## KNOP1, Lysine rich nucleolar protein 1 in Chlorocebus sabaeus [A0A0D9R5X3]

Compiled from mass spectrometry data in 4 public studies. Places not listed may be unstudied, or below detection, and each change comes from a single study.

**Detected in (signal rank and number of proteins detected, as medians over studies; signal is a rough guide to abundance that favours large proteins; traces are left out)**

Vero E6 cells  #2100 of 5100 (2 studies, 980 to 3200)
COS-7 cells  #2600 of 7900 (1 study)
Vero E6 cells (Chlorocebus sabaeus with Severe acute respiratory syndrome coronavirus 2)  #2800 of 4400 (3 studies, 770 to 3200)